== Homo sapiens CPS1 – Carbamoyl-phosphate synthase [ammonia], mitochondrial (entries 1 to 218 of 436) ==

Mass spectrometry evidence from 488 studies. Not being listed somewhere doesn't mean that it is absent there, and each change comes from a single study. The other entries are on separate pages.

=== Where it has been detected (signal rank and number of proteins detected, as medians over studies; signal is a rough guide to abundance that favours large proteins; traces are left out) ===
- liver spheroids [#1 of 3700 (2 studies)]
- hepatocytes [#1 of 3500 (7 studies, 1 to 8)]
- hepatocyte spheroids [#1 of 3200 (3 studies, 1 to 2)]
- liver [#2 of 4700 (21 studies, middle half 2 to 7)]
- liver microtissues [#2 of 1300 (1 study)]
- primary hepatocytes [#4 of 4900 (3 studies, 3 to 6)]
- A549-hACE2 cells [#17 of 6700 (1 study)]
- A549-hACE2 cells (Homo sapiens with Severe acute respiratory syndrome coronavirus 2) [#18 of 6700 (1 study)]
- LM3 cells [#20 of 5300 (1 study)]
- metastatic pancreatic ductal adenocarcinoma tumor [#27 of 7000 (1 study)]
- A549 cells (Homo sapiens with Simian adenovirus Y25 with Severe acute respiratory syndrome coronavirus 2) [#37 of 6400 (1 study)]
- Huh7 cells (Homo sapiens with Severe acute respiratory syndrome coronavirus 2) [#58 of 7600 (1 study)]
- H1944 cells [#38 of 2700 (1 study)]
- hepatocyte-like cells [#43 of 3300 (1 study)]
- jejunal enterocytes [#63 of 6200 (1 study)]
- choroid plexus organoids [#92 of 6300 (1 study)]
- small intestine epithelium [#38 of 890 (1 study)]
- ileum [#79 of 3500 (1 study)]
- ileal surface epithelium [#56 of 1100 (1 study)]
- terminal ileum [#70 of 1500 (1 study)]
- jejunal mucosa [#140 of 6400 (1 study)]
- H460 cells [#120 of 3000 (1 study)]
- ovarian clear cell carcinoma cells [#170 of 6100 (1 study)]
- A549 cells (Homo sapiens with Influenza B virus) [#250 of 5300 (1 study)]
- NCI-H2030 cells [#290 of 5600 (2 studies, 260 to 320)]
- liver metastasis [#340 of 7000 (1 study)]
- A549-ACE2 cells [#320 of 5700 (3 studies, 9 to 1400)]
- A549 cells [#340 of 6200 (27 studies, middle half 120 to 840)]
- A549-ACE2 cells (Homo sapiens with Severe acute respiratory syndrome coronavirus 2) [#340 of 5700 (3 studies, 13 to 1200)]
- A549-ACE2 cells (Homo sapiens with Severe acute respiratory syndrome-related coronavirus) [#340 of 5700 (1 study)]
- duodenum [#180 of 1300 (2 studies, 160 to 210)]
- prostate tumor xenograft [#220 of 1500 (1 study)]
- transplanted colon organoids [#410 of 4700 (1 study)]
- A549 cells (Homo sapiens with Influenza A virus) [#510 of 7100 (4 studies, 48 to 1200)]
- D283 Med cells [#600 of 9600 (1 study)]
- SK-BR-3 cells [#470 of 5600 (3 studies, 21 to 2200)]
- SiHa cells (Homo sapiens with Human papillomavirus type 16) [#420 of 3900 (1 study)]
- 293T cells [#620 of 7600 (1 study)]
- thrombus [#350 of 2300 (1 study)]
- 293T cells (Homo sapiens with Severe acute respiratory syndrome coronavirus 2) [#640 of 7600 (1 study)]
- Huh1 cells [#620 of 5900 (2 studies, 49 to 1200)]
- intestine [#430 of 2400 (2 studies, 430 to 440)]
- bile [#420 of 2000 (2 studies, 400 to 450)]
- KYSE-270 cells [#850 of 8300 (1 study)]
- HEK293T cells (Homo sapiens with Human immunodeficiency virus 1) [#280 of 890 (1 study)]
- A549 cells (Homo sapiens with Severe acute respiratory syndrome coronavirus 2) [#580 of 3600 (3 studies, 170 to 2100)]
- proximal tubular epithelial cells [#780 of 6400 (1 study)]
- Huh-7 Lunet cells [#540 of 2700 (1 study)]
- pancreatic duct-like organoids [#700 of 4200 (1 study)]
- Huh7 cells (Homo sapiens with MERS coronavirus) [#900 of 6900 (1 study)]
- visceral adipose tissue [#580 of 2500 (1 study)]
- Caco-2 cells [#860 of 5200 (5 studies, 110 to 4100)]
- blood [#380 of 950 (1 study)]
- HepaRG cells [#610 of 2200 (3 studies, 570 to 930)]
- QH cells [#780 of 3500 (1 study)]
- pancreatic neuroendocrine neoplasm [#1200 of 7000 (1 study)]
- Hs 578T cells [#1000 of 5800 (1 study)]
- metastatic tumor [#650 of 2100 (1 study)]
- embryoid bodies [#1200 of 7200 (1 study)]
- Huh7 cells (Homo sapiens with SARS coronavirus) [#1200 of 6500 (1 study)]
- UPMD2 cells [#830 of 3200 (1 study)]
- NALM-6 cells [#1400 of 8100 (1 study)]
- feces [#380 of 610 (1 study)]
- lymphoma cell lines [#1500 of 9100 (1 study)]
- lung [#1000 of 4700 (3 studies, 340 to 1600)]
- induced hepatocytes [#1200 of 5900 (1 study)]
- Huh7 cells [#1300 of 7300 (8 studies, middle half 150 to 2100)]
- white matter [#940 of 3600 (1 study)]
- HEK293T cells (Homo sapiens with Human immunodeficiency virus 2) [#450 of 820 (1 study)]
- SW1710 cells [#790 of 2500 (1 study)]
- LS180 cells [#1600 of 11000 (1 study)]
- cultured breast cell line [#1400 of 6900 (1 study)]
- N/TERT-1 keratinocytes [#1400 of 6900 (1 study)]
- RERF-LC-KJ cells [#940 of 3300 (1 study)]
- HBLAK cells [#860 of 2400 (1 study)]
- RCC4 cells [#1400 of 6300 (1 study)]
- placenta [#700 of 1600 (1 study)]
- lung tumor [#1000 of 3500 (2 studies, 710 to 1400)]
- HT-29 cells [#1700 of 8600 (2 studies, 800 to 2600)]
- valve interstitial cells [#1600 of 7600 (1 study)]
- ARPE-19 cells [#1500 of 6600 (2 studies, 480 to 2600)]
- SEM cells [#1700 of 8100 (1 study)]
- bile duct [#1300 of 4600 (1 study)]
- MAST109 cells [#1800 of 8700 (1 study)]
- colon goblet cells [#1600 of 6800 (1 study)]
- umbilical cord blood [#920 of 2200 (1 study)]
- esophagus [#1300 of 4600 (2 studies, 480 to 2200)]
- KCNR cells [#1900 of 8700 (1 study)]
- skull [#1200 of 3300 (1 study)]
- olfactory mucosa [#1200 of 3300 (1 study)]
- HepG2 cells [#1600 of 5800 (19 studies, middle half 1200 to 2400)]
- breast [#1700 of 6600 (2 studies, 1500 to 2000)]
- 1321N1 cells [#2200 of 11000 (1 study)]
- iPSC-derived cardioids [#1500 of 4600 (1 study)]
- kidney tubules [#1500 of 5000 (1 study)]
- iPSC-derived astrocytes (Homo sapiens with JC polyomavirus) [#1900 of 7600 (1 study)]
- heart left ventricle [#1400 of 4000 (2 studies, 700 to 2200)]
- mitral valve [#1200 of 3000 (1 study)]
- pericytes [#1800 of 6500 (1 study)]
- HepAD38 cells [#1500 of 4400 (1 study)]
- MEL202 R625G-DEG cells [#2100 of 7900 (1 study)]
- LGG275 astrocytoma cells [#1700 of 5300 (1 study)]
- glioblastoma cells [#2200 of 8700 (2 studies, 2000 to 2400)]
- iPSC-derived cardiac cells [#2000 of 6800 (1 study)]
- pheochromocytoma cells [#1400 of 3600 (1 study)]
- meninges [#1300 of 3100 (1 study)]
- intestinal organoid monolayers (Homo sapiens with microbial community) [#1900 of 6300 (1 study)]
- soleus muscle [#1800 of 5800 (1 study)]
- cardiac organoids [#1700 of 5000 (2 studies, 1500 to 2000)]
- embryonic stem cells [#2200 of 8100 (4 studies, 1500 to 4500)]
- SCC13 cells [#1600 of 4400 (1 study)]
- bone marrow mesenchymal stromal cells [#1900 of 5800 (1 study)]
- Mast97 cells [#2400 of 8700 (1 study)]
- SK-MEL-28 cells [#2600 of 11000 (1 study)]
- kidney tubulointerstitium [#2100 of 6800 (1 study)]
- pericytes (Homo sapiens with Severe acute respiratory syndrome coronavirus 2) [#2100 of 6500 (1 study)]
- BE(2)-C cells [#2200 of 7400 (1 study)]
- gastric cancer cell lines [#2300 of 7500 (1 study)]
- iPSC-derived astrocytes [#2200 of 6800 (3 studies, 880 to 3900)]
- pericytes (Homo sapiens with Human immunodeficiency virus 1 with Severe acute respiratory syndrome coronavirus 2) [#2100 of 6500 (1 study)]
- 451Lu cells [#1700 of 4000 (1 study)]
- kidney tubular epithelial cells [#2600 of 9200 (1 study)]
- induced neurons [#2400 of 7800 (2 studies, 1100 to 3800)]
- pancreatic stroma [#2000 of 5300 (1 study)]
- kidney cortex [#2200 of 6200 (1 study)]
- oocytes [#1200 of 1900 (1 study)]
- LS174T cells [#2000 of 4700 (2 studies, 1800 to 2100)]
- WM239A cells [#2400 of 7200 (1 study)]
- MFM223 and MDA-MB-231 cells [#2500 of 6900 (1 study)]
- OVCAR-3 cells [#2800 of 8700 (2 studies, 1600 to 4000)]
- naive pluripotent stem cells [#2000 of 4300 (1 study)]
- synovial fibroblasts [#2300 of 6000 (1 study)]
- HEK293T cells [#2500 of 6700 (22 studies, middle half 1300 to 3500)]
- skin tumor [#2400 of 6500 (1 study)]
- iPSC-derived cardiomyocytes [#2400 of 6200 (3 studies, 1300 to 5800)]
- cortical organoids [#2100 of 4800 (1 study)]
- A549 cells (Homo sapiens with Human adenovirus C serotype 5) [#2300 of 5600 (1 study)]
- T24 cells [#2700 of 7700 (2 studies, 2100 to 3300)]
- U-87 MG cells [#2600 of 7400 (3 studies, 850 to 4100)]
- Jurkat cells [#2800 of 8400 (3 studies, 1900 to 5100)]
- SH-SY5Y cells [#2800 of 8400 (5 studies, 1600 to 4200)]
- BeWo b30 cells [#1900 of 4000 (1 study)]
- cortical neurons [#1400 of 2200 (1 study)]
- C3A cells [#1800 of 3400 (1 study)]
- U2OS cells [#2600 of 7000 (10 studies, middle half 1800 to 3200)]
- midbrain organoids [#2500 of 6300 (1 study)]
- hESC-derived organoids [#2700 of 7200 (1 study)]
- DKFZ-BT40 cells [#2400 of 5600 (1 study)]
- stratum corneum [#1900 of 3500 (1 study)]
- diffuse intrinsic pontine glioma cells [#2000 of 3800 (1 study)]
- trigeminal ganglion [#1600 of 2300 (1 study)]
- HCT116 cells [#2600 of 6500 (20 studies, middle half 2100 to 3100)]
- N/TERT keratinocytes [#2300 of 4700 (1 study)]
- myocardium [#1800 of 2800 (1 study)]
- pancreatic stellate cells [#2100 of 4200 (1 study)]
- HEK293 cells [#2800 of 7100 (20 studies, middle half 1800 to 3500)]
- exocrine pancreas parenchyma [#2500 of 5900 (1 study)]
- mammary epithelial and breast cancer cell lines [#2200 of 4300 (1 study)]
- pancreatic β-like cell spheroids [#1600 of 2400 (1 study)]
- DAOY cells [#2800 of 7000 (1 study)]
- OVSAHO cells [#2400 of 5000 (1 study)]
- hTERT RPE-1 cells [#3000 of 7800 (2 studies, 2200 to 3800)]
- 3D bone model [#2000 of 3300 (1 study)]
- colon organoids [#3000 of 7500 (1 study)]
- PSN1 cells [#3200 of 8900 (1 study)]
- lung adenocarcinoma cells [#2900 of 7100 (2 studies, 1400 to 4400)]
- urothelial cells [#3000 of 7500 (1 study)]
- retinal pigment epithelium [#2900 of 7100 (1 study)]
- neural progenitor cells [#3000 of 7500 (2 studies, 1600 to 4400)]
- EA.hy926 cells [#3100 of 7900 (2 studies, 2600 to 3600)]
- H4 cells [#2500 of 5100 (1 study)]
- cerebral organoids [#2800 of 6500 (6 studies, 440 to 4500)]
- iPSC-derived retinal pigment epithelium [#3100 of 7600 (1 study)]
- induced pluripotent stem cells [#3100 of 7800 (10 studies, middle half 2500 to 4000)]
- SW48 cells [#2100 of 3400 (1 study)]
- temporal artery [#2300 of 4200 (1 study)]
- Caco-2 cells (Homo sapiens with Severe acute respiratory syndrome coronavirus 2) [#2600 of 5100 (4 studies, 76 to 4200)]
- melanoma [#3100 of 7300 (1 study)]
- colon cancer cells [#2800 of 6100 (1 study)]
- MD55A3 cells [#3200 of 7700 (1 study)]
- ES-2 cells [#2500 of 4800 (1 study)]
- H9 embryonic stem cells [#2500 of 4600 (1 study)]
- HEK293T cells (Homo sapiens with Severe acute respiratory syndrome coronavirus 2) [#2700 of 5200 (1 study)]
- KGN cells [#2400 of 4100 (1 study)]
- HaCaT cells [#3300 of 8100 (2 studies, 3300 to 3400)]
- urothelial cells (Homo sapiens with BK polyomavirus) [#3200 of 7500 (1 study)]
- MCF10A cells [#3200 of 7300 (4 studies, 2400 to 4000)]
- occipital artery [#2400 of 4200 (1 study)]
- K562 cells [#3400 of 8200 (4 studies, 2700 to 3900)]
- colorectal tumor [#3400 of 8000 (2 studies, 1500 to 5300)]
- HT-1080 cells [#3500 of 8500 (2 studies, 2900 to 4100)]
- rectal cancer [#2400 of 4000 (1 study)]
- cholangiocytes [#3300 of 7500 (1 study)]
- iPSC-derived midbrain dopaminergic neurons [#3100 of 6800 (2 studies, 1300 to 5000)]
- HFFF-TERT fibroblasts (Homo sapiens with human cytomegalovirus) [#3300 of 7300 (1 study)]
- SW1463 cells [#3600 of 8600 (1 study)]
- skeletal muscle [#2800 of 5100 (1 study)]
- LX-2 cells [#3300 of 7300 (2 studies, 3300 to 3400)]
- iPSC-derived neurons [#3400 of 7500 (4 studies, 1700 to 5200)]
- 1BR3-hTERT cells [#3300 of 7400 (1 study)]
- prefrontal cortex [#3600 of 8500 (1 study)]
- iPSC-derived myoblasts [#3000 of 5700 (1 study)]
- HUVEC [#3500 of 7700 (2 studies, 2800 to 4200)]
- HaCaT cells (Homo sapiens with Human alphaherpesvirus 1) [#3300 of 6600 (1 study)]
- fibroblasts (Homo sapiens with Human betaherpesvirus 5) [#3400 of 6900 (1 study)]
- cerebral cortex [#3100 of 5600 (1 study)]
- Hep3B2.1-7 cells [#3400 of 6600 (1 study)]
- OKF6/TERT1 cells [#2700 of 4100 (1 study)]
- LNCaP cells [#3700 of 7600 (2 studies, 2500 to 4900)]
- PEO1 cells [#3400 of 6300 (1 study)]
- MIA PaCa-2 cells [#3500 of 6900 (4 studies, 2900 to 4600)]
- Ewing sarcoma xenograft tumors (Homo sapiens with Mus musculus) [#3200 of 5600 (1 study)]
- patient-derived glioblastoma cells [#2800 of 4100 (1 study)]
- A375 cells [#3100 of 5200 (5 studies, 1500 to 4200)]
- foreskin fibroblasts [#3700 of 7200 (1 study)]
- OECM-1 cells [#3600 of 6700 (1 study)]
- neutrophils [#3100 of 5000 (1 study)]
- dermal fibroblasts [#3700 of 7200 (2 studies, 3200 to 4200)]